# Proteins captured by an undecorated xylobiose activity-based probe from the Clostridium thermocellum secretome

Clostridium thermocellum (Acetivibrio thermocellus) DSM 2360 is a cellulolytic anaerobe that secretes cellulosomes, multi-enzyme complexes that break down plant cell walls. Its culture supernatant after growth on cellobiose was reacted with a biotinylated activity-based probe or with DMSO alone, and labelled proteins were captured on streptavidin beads. The probe is built on a cyclophellitol epoxide with a xylobiose configuration and no side-chain decorations. It forms a covalent bond with the catalytic nucleophile of retaining xylanases, so enrichment reports active enzymes rather than abundance.

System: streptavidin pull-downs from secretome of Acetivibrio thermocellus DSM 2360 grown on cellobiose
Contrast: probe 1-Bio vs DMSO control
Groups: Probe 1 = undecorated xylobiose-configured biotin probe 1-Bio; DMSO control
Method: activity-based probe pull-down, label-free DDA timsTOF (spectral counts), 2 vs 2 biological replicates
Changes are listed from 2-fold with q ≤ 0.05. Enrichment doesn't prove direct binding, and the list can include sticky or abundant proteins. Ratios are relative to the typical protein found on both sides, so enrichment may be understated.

Of 66 proteins compared, 4 were enriched.

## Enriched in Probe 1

| gene | description | factor | same direction in |
| --- | --- | --- | --- |
| Cthe_1838 | Beta-xylanase | 120× | 2/2 |

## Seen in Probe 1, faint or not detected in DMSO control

| gene name | protein | replicates detected |
| --- | --- | --- |
| Cthe_0912 | Beta-xylanase | 2/2 |
| xynZ | Endo-1,4-beta-xylanase Z | 2/2 |
| Cthe_2590 | Beta-xylanase | 2/2 |

The enriched proteins are all annotated as beta-xylanases, including endo-1,4-beta-xylanase Z, which is what a probe mimicking a plain xylan backbone should capture. Counts come from a small pull-down, so proteins listed as found only with the probe may sit near the detection limit.